Rbpms RNA-binding protein with multiple splicing in Mus musculus

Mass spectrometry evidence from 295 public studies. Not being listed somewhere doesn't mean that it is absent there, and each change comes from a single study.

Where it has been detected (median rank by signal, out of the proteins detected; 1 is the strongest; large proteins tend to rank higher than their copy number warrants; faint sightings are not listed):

• orthotopic ovarian tumor	#170 of 930 (1 study)
• rectus femoris muscle	#390 of 2700 (1 study)
• primary hepatocytes	#540 of 4900 (2 studies, 340 to 740)
• pancreatic cancer organoids	#600 of 5100 (1 study)
• cardiac outflow tract	#670 of 6200 (1 study)
• lung adenocarcinoma cells	#630 of 5500 (1 study)
• pluripotent stem cells	#730 of 7000 (1 study)
• renal proximal tubule cells	#430 of 2000 (1 study)
• pancreatic cancer cells	#880 of 7100 (1 study)
• blastocyst	#780 of 4300 (2 studies, 430 to 1100)
• hepatoma cells	#1100 of 8600 (1 study)
• small cell lung cancer cells	#1000 of 5700 (1 study)
• gonadal adipose tissue	#1100 of 6400 (1 study)
• glomeruli	#1400 of 9700 (1 study)
• Hepa 1-6 cells	#1200 of 6100 (2 studies, 860 to 1500)
• left ventricle	#1100 of 4800 (5 studies, 770 to 1900)
• hematopoietic stem cells	#1100 of 5100 (2 studies, 970 to 1200)
• cardiomyocytes	#960 of 3700 (2 studies, 710 to 1200)
• aorta	#1000 of 4000 (4 studies, 520 to 1000)
• gastruloids	#1200 of 5000 (1 study)
• morula	#960 of 3300 (1 study)
• neural stem cells	#950 of 3100 (1 study)
• stomach	#1500 of 7700 (3 studies, 1500 to 2600)
• glomerulus	#1400 of 6100 (5 studies, 940 to 2400)
• kidney glomerulus	#1700 of 8800 (1 study)
• right ventricle	#1200 of 4800 (4 studies, 710 to 2500)
• aortic root	#900 of 2400 (1 study)
• embryo	#1400 of 5700 (1 study)
• embryonic stem cells	#1300 of 4900 (26 studies, middle half 910 to 2000)
• colon	#1700 of 7500 (5 studies, 1300 to 2800)
• lung	#1500 of 5800 (15 studies, middle half 1300 to 2000)
• abscess interface (Mus musculus with Staphylococcus aureus)	#940 of 2200 (1 study)
• intestine	#1800 of 7600 (3 studies, 1200 to 2900)
• reprogrammed hepatocytes	#1300 of 3800 (1 study)
• ovary	#1700 of 6900 (2 studies, 950 to 2500)
• large intestine	#1800 of 7300 (1 study)
• hepatocytes	#1700 of 6600 (3 studies, 540 to 2100)
• peritoneal macrophages	#1700 of 6800 (1 study)
• right atrium	#1600 of 5500 (2 studies, 1400 to 1800)
• kidney abscess (Mus musculus with Staphylococcus aureus)	#990 of 2100 (1 study)
• small mesenteric artery	#710 of 1100 (1 study)
• liver sinusoidal endothelial cells	#1800 of 6500 (1 study)
• heart	#1300 of 3600 (31 studies, middle half 1000 to 1600)
• kidney cortex	#920 of 1800 (1 study)
• AML12 cells	#1400 of 4100 (3 studies, 1300 to 1400)
• hematopoietic progenitor cells	#1800 of 6600 (1 study)
• left atrium	#1700 of 5300 (2 studies)
• mIMCD-3 cells	#1700 of 5100 (2 studies, 740 to 2600)
• podocytes	#2100 of 7400 (1 study)
• cardiac endothelial cells	#1200 of 2100 (1 study)
• kidney medullary cells	#1600 of 4200 (1 study)
• subcutaneous white adipose tissue	#2100 of 6100 (3 studies, 1400 to 3200)
• thoracic aorta	#2400 of 7900 (1 study)
• pericytes	#1900 of 5000 (1 study)
• kidney	#2100 of 5700 (17 studies, middle half 1700 to 2600)
• retinal progenitor cells	#1900 of 4700 (1 study)
• iKras PDAC cells	#2100 of 5100 (1 study)
• liver	#2100 of 5200 (64 studies, middle half 1600 to 2600)
• brown adipose tissue	#2200 of 5600 (6 studies, 1100 to 3100)
• gonadal white adipocytes	#2600 of 7600 (1 study)
• head	#2300 of 5800 (1 study)
• jejunum	#2500 of 6700 (2 studies, 2400 to 2500)
• visceral adipose tissue	#2400 of 6300 (2 studies, 1900 to 2900)
• subcutaneous adipose tissue	#2400 of 6200 (2 studies, 1800 to 3000)
• spleen	#2700 of 7800 (8 studies, middle half 2400 to 3000)
• cecal submucosal edema	#1400 of 2100 (1 study)
• brain endothelial cells	#2300 of 5500 (3 studies, 2300 to 2700)
• lung fibroblasts	#2700 of 7100 (1 study)
• heart infarct border zone	#1700 of 2900 (1 study)
• pancreatic islets	#2500 of 5900 (3 studies, 2200 to 3000)
• heart left ventricle	#2200 of 4600 (4 studies, 1000 to 3300)
• cecum	#2100 of 4200 (1 study)
• testis	#3000 of 8400 (3 studies, 2900 to 5100)
• full-grown oocytes	#2000 of 3400 (1 study)
• bEnd.3 cells	#2600 of 5300 (2 studies, 2200 to 2900)
• skeletal muscle	#3100 of 7500 (2 studies, 2900 to 3200)
• epididymal white adipose tissue	#2600 of 5500 (4 studies, 2400 to 3300)
• kidney tubules	#2800 of 6100 (2 studies, 2000 to 3700)
• embryonic fibroblasts	#3000 of 6700 (4 studies, 1100 to 6100)
• CGR8 cells	#2900 of 6000 (1 study)
• Neuro-2a cells	#3300 of 7200 (2 studies, 2700 to 3800)
• colon epithelial cells	#2600 of 4700 (1 study)
• granulosa cells	#2200 of 3200 (1 study)
• fetal liver HSPCs	#2400 of 3800 (1 study)
• forebrain	#3400 of 7600 (1 study)
• muscle	#2300 of 3500 (1 study)
• fibroblasts	#2700 of 4800 (1 study)
• lung tumor	#3000 of 5500 (1 study)
• adipose tissue	#3200 of 6500 (1 study)
• RAW264.7 cells	#2500 of 3800 (2 studies, 1700 to 3300)
• alveolar type 2 cells	#2500 of 3700 (1 study)
• oocytes	#2600 of 3900 (2 studies, 1200 to 3900)
• small intestine	#3200 of 6000 (2 studies, 2800 to 3600)
• somites	#3600 of 7500 (1 study)
• pancreatic epithelial cells	#3100 of 5400 (1 study)
• sublingual gland	#2600 of 3900 (1 study)
• retina	#2800 of 4500 (5 studies, 2300 to 3200)
• spermatogonia	#3700 of 7300 (1 study)
• liver endothelial cells	#2700 of 4100 (1 study)
• astrocytes	#3500 of 6200 (1 study)
• NIH-3T3 cells	#3200 of 5300 (4 studies, 1800 to 3300)
• MEF cells	#3300 of 5100 (1 study)
• neuroblastoma tumor	#4100 of 8200 (2 studies, 3600 to 4600)
• Ba/F3 cells	#3200 of 4900 (1 study)
• colon (Mus musculus with Citrobacter rodentium)	#3200 of 4700 (1 study)
• thymus	#4100 of 7900 (2 studies, 3100 to 5100)
• posterior presomitic mesoderm	#4000 of 7400 (1 study)
• blood progenitor cells	#4300 of 8300 (1 study)
• peritoneal exudate cells	#3300 of 4700 (1 study)
• anterior presomitic mesoderm	#4200 of 7500 (1 study)
• microglia	#4000 of 6700 (4 studies, 2300 to 4500)
• spinal cord stem cell cultures	#4500 of 7700 (1 study)
• mammary xenograft tumor (Homo sapiens with Mus musculus)	#4800 of 8100 (1 study)
• pancreas	#4900 of 7900 (1 study)
• brain	#6800 of 11000 (1 study)

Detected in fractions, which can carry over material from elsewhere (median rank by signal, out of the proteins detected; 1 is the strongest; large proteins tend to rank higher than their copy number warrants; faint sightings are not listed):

• heart, membranes	#190 of 2700 (1 study)
• kidney, nuclear extract	#520 of 7200 (1 study)
• embryonic stem cells, chromatin	#430 of 3700 (4 studies, 350 to 700)
• embryonic stem cells, nucleus	#590 of 6700 (1 study)
• lung, nuclear extract	#740 of 7400 (1 study)
• liver, nuclear extract	#700 of 6500 (1 study)
• pluripotent stem cells, chromatin	#680 of 5600 (1 study)
• iKras PDAC cells, RNA-bound proteins (OOPS interface)	#470 of 2200 (1 study)
• liver, extracellular matrix	#600 of 2800 (1 study)
• embryonic stem cells, nuclear extract	#750 of 3800 (1 study)
• stem cells, chromatin	#800 of 4300 (1 study)
• heart, decellularized extracellular matrix	#780 of 2600 (1 study)
• early differentiated embryonic stem cells, chromatin	#1000 of 4200 (1 study)
• epiblast stem cells, chromatin	#1100 of 4000 (1 study)

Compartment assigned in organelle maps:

• nucleus, non-chromatin	E14TG2a cells
• nucleus	liver

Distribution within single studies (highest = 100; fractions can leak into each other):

• left atrium 100, right atrium 88, left ventricle 69, right ventricle 37
• kidney 100, liver 96, brain 19
• heart 100, gonadal adipose tissue 60, lung 53, kidney 48, down to bone marrow 7

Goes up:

• 8-cell embryo vs 4-cell embryo, in mouse oocytes and preimplantation embryos: quantified only in 8-cell (n=3)
• anti-IgM + anti-CD40 (40 h) vs naive, in B cells purified from lymph nodes of adult C57BL/6 mice: 2.1x (n=3)
• blastocyst vs full-grown oocyte, in blastocysts from C57BL/6J female x PWK/PhJ male mice, cultured in vitro from 8-cell embryos vs full-grown oocytes of C57BL/6J female mice: 4.9x (n=2)
• CYLD-deficient vs wild-type, day 4 of reprogramming, in mouse embryonic fibroblasts and early iPSC colonies during reprogramming with Yamanaka factors: 1.7x (n=3)
• day 3 vs day 0 of reprogramming, CYLD-deficient, in mouse embryonic fibroblasts and early iPSC colonies during reprogramming with Yamanaka factors: 1.8x (n=3)
• 72 h of epiblast-like cell induction vs untreated, in mouse embryonic stem cells (E14TG2a) differentiated towards epiblast-like cells: 1.5x (n=4)
• PD0325901 only (CHIR99021 withdrawn) for 1 day vs 2iL, in mouse E14Tg2a embryonic stem cells: 1.6x (n=3)
• PD0325901 only (CHIR99021 withdrawn) for 3 days vs 2iL, in mouse E14Tg2a embryonic stem cells: 1.8x (n=3)
• 48 h vs 0 h, in mouse embryonic stem cell-derived gastruloids: 1.5x (n=3)
• CCDC134 knockout vs control sgRen, in Hoxb8-immortalized myeloid progenitors from C57BL/6 mice differentiated into macrophages in culture: 1.7x (n=4)
• sepsis-associated acute kidney injury vs sepsis without kidney injury, both 24 h after LPS, in kidney of adult male C57BL/6 mice: 1.5x (n=6)
• ischemia-reperfusion injury vs sham, both on control diet, in kidney of male mice: 1.5x (n=3)
• advanced NASH (fibrotic) vs normal, in liver of mice: 1.7x (n=8)
• Suox knockout vs wild type, in liver of mice: 2.3x (n=5)
• liver-specific Lonp1 knockout vs wild type, in liver of mice: 2x (n=3)
• cold (5 °C) vs thermoneutral (30 °C), 3 weeks, in liver of male C57BL/6J mice: 1.6x (n=8)
• hepatocyte-specific Atg7 knockout vs control, in cytoplasmic fraction of livers from 3-month-old C57BL/6 mice: 2.2x
• hepatocyte Atg7 knockout with p62 S351A vs control, in cytoplasmic fraction of livers from 3-month-old C57BL/6 mice: 2.2x
• tirapazamine-resistant subline (kept in 5 µM tirapazamine) vs parental line, in mouse MH22a hepatoma cells: 1.3x (n=3)
• valinomycin vs vehicle, in mouse NIH-3T3 fibroblasts: 1.6x (n=3)
• Erk1 R84H vs wild-type Erk1, day 1, in NIH3T3 mouse fibroblast stable clones expressing human Erk1: 2.3x (n=3)
• Erk1 R84S vs wild-type Erk1, day 3, in NIH3T3 mouse fibroblast stable clones expressing human Erk1: 2.6x (n=3)
• Erk1 R84H vs wild-type Erk1, day 3, in NIH3T3 mouse fibroblast stable clones expressing human Erk1: 2.9x (n=3)
• cerulein-induced acute pancreatitis vs sham, in pancreas of mice: 3.1x (n=6)
• anti-IL-17RA antibody vs vehicle gel, both with imiquimod, in back skin of adult mice: 1.6x (n=6)
• zygotene vs leptotene spermatocytes, in sorted male germ cells from mouse testis: quantified only in Zygotene (n=3)
• cold (5 °C) vs thermoneutral (30 °C), 3 weeks, in subcutaneous white adipose tissue of male C57BL/6J mice: 1.9x (n=5)

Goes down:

• high-fat diet vs normal chow diet, in aorta arch of adult male Ldlr-/- mice: 1.6x (n=5)
• activated vs naive, in primary B cells from mouse lymph nodes: quantified only in Naive (n=3)
• LPS and IL-4 (24 h) vs naive, in CD19+ B cells sorted from lymph nodes of adult C57BL/6 mice: quantified only in naive (n=3)
• TLR9 ligand added vs none, in wild-type B cells stimulated with anti-IgM and anti-CD40, in splenic CD23+ B cells from mice, purified and stimulated in vitro: 2.7x (n=4)
• TLR9 ligand added vs none, in Rock1 knockout B cells stimulated with anti-IgM and anti-CD40, in splenic CD23+ B cells from mice, purified and stimulated in vitro: 2.5x (n=4)
• anti-CD40 + IL-4 (40 h) vs naive, in B cells purified from lymph nodes of adult C57BL/6 mice: quantified only in naive (n=3)
• anti-IgM + IL-4 (40 h) vs naive, in B cells purified from lymph nodes of adult C57BL/6 mice: quantified only in naive (n=3)
• FOXO inhibitor vs none, both under mTOR inhibitor for 5 days, in single pre-implantation mouse embryos: 1.6x (n=4)
• methyl beta-cyclodextrin (6 h) vs vehicle, in membrane fraction of bone marrow cells from INR leukemic mice cultured ex vivo: 1.7x (n=3)
• Beng50 vs untreated, wild-type cells, in cultured mouse cells with wild-type ZNG1: 1.7x (n=4)
• oxaliplatin (25 uM, 48 h) vs vehicle, in cultured dorsal root ganglion explants of adult wild-type mice: quantified only in Vehicle (n=4)
• 2iL to serum/LIF for 1 day vs 2iL, in mouse E14Tg2a embryonic stem cells: 1.5x (n=3)
• 4 weeks high-fat diet then 4 weeks chow vs 8 weeks regular chow, in epididymal visceral white adipose tissue of mice: 2.1x (n=5)
• 96 h vs 0 h, in mouse embryonic stem cell-derived gastruloids: 1.5x (n=3)
• 120 h vs 0 h, in mouse embryonic stem cell-derived gastruloids: 1.8x (n=3)
• differentiated enterocyte-like state (Wnt inhibition with IWP-2) vs crypt-like state (Wnt stimulation with CHIR99021), in mini-gut organoids grown from mouse Lgr5+ intestinal stem cells in Matrigel: quantified only in crypt-like (n=3)
• differentiated (Wnt inhibition, IWP-2) vs crypt-like (Wnt stimulation, CHIR99021), in mini-gut organoids grown in Matrigel from mouse Lgr5+ intestinal stem cells: quantified only in Crypt-like (n=3)
• Slc6a6 (TauT) knockout vs wild type, in Lin-negative leukemia stem cells sorted from spleens of leukemic mice: 2.6x (n=5)
• p62 T352A knock-in vs p62 wild type, both with hepatocyte Atg7 knockout, in cytoplasmic fraction of livers from 3-month-old C57BL/6 mice: 1.7x
• long-acting glucagon analogue vs vehicle, chow diet, in liver of mice: 1.5x (n=4)
• postnatal day 15 vs day 10, in oocytes isolated from mouse ovaries: 1.8x (n=6)

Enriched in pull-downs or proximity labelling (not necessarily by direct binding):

• FLAG-Eif4a2 isoform 1 pull-down vs empty FLAG vector, in anti-FLAG pull-downs from Eif4a2-knockout mouse embryonic stem cells: 7.8x (n=3)
• GST-Zfp697 pull-down vs GST alone, in GST pull-downs from nuclear extracts of livers of adult male C57BL/6N mice: quantified only in GST-Zfp697 (n=3)
• wild-type SFPQ pull-down vs empty vector, both under oxidative stress, in co-immunoprecipitations from mouse N2A cells expressing HA-tagged human SFPQ variants or empty vector: 2.7x (n=4)
• altSFPQ pull-down vs empty vector, both under oxidative stress, in co-immunoprecipitations from mouse N2A cells expressing HA-tagged human SFPQ variants or empty vector: 2.5x (n=4)
• NLS-truncated SFPQ pull-down vs empty vector, both under oxidative stress, in co-immunoprecipitations from mouse N2A cells expressing HA-tagged human SFPQ variants or empty vector: 2.5x (n=4)

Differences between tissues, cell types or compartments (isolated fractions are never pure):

• isolated brain endothelial cells vs full brain tissue, in Mus musculus: quantified only in Brain endothelial cells (n=4)
• BFP-positive vs reporter-negative cells, in FACS-sorted cells from mouse embryonic stem cell-derived gastruloids: 2.2x higher (n=3)
• kidney vs brain, in Mus musculus: 5.1x higher (n=2)
• kidney vs liver, ZT4, in Mus musculus nuclear extract: 1.5x higher (n=3)
• liver vs brain, in Mus musculus: 4.9x higher (n=2)
• right atrium vs right ventricle, in heart tissue of mice: 2.2x higher (n=3)

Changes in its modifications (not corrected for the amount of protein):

• S14 phosphorylation (Q9WVB0): chronic insulin vs untreated, both insulin-stimulated, in mouse 3T3-L1 adipocytes differentiated in culture: 1.7x higher (n=4)
• T118 phosphorylation (Q9WVB0): BCNU and auranofin (2 h) vs untreated, both stimulated with insulin, in 3T3-L1 adipocytes differentiated in culture from fibroblasts: 2.7x higher (n=4)
• T118 phosphorylation (Q9WVB0): insulin (100 nM, 10 min) vs no insulin, in control cells, in mouse 3T3-L1 adipocytes differentiated in culture: 2.4x higher (n=6)
• T118 phosphorylation (Q9WVB0): insulin (100 nM, 10 min) vs no insulin, in dexamethasone-treated cells, in mouse 3T3-L1 adipocytes differentiated in culture: 3.1x higher (n=4)
• T118 phosphorylation (Q9WVB0): insulin (100 nM, 10 min) vs no insulin, in MPQ-treated cells, in mouse 3T3-L1 adipocytes differentiated in culture: 3x higher (n=4)
• T118 phosphorylation (Q9WVB0): dexamethasone vs untreated, both insulin-stimulated, in mouse 3T3-L1 adipocytes differentiated in culture: 1.9x higher (n=4)
• T118 phosphorylation (Q93062): 4OHT induction of cRAF-ErT2 (2 h) vs non-induced, both with DMSO, in Erk1-knockout, Erk2-null mouse embryonic stem cells expressing analogue-sensitive Erk2 Q103A and inducible cRAF-ErT2: 1.8x higher (n=3)
• T118 phosphorylation (Q93062): 1-NM-PP1 vs DMSO pretreatment, both with 4OHT induction, in Erk1-knockout, Erk2-null mouse embryonic stem cells expressing analogue-sensitive Erk2 Q103A and inducible cRAF-ErT2: 1.7x lower (n=3)
• T12 phosphorylation (Q9WVB0): insulin (100 nM, 10 min) vs no insulin, in MPQ-treated cells, in mouse 3T3-L1 adipocytes differentiated in culture: 1.9x lower (n=4)
• T12 phosphorylation (Q9WVB0): 32 °C vs 37 °C, both in 350 mOsm/l medium, in quiescent primary lung fibroblasts from mice, grown to confluence in culture: 1.4x lower (n=2)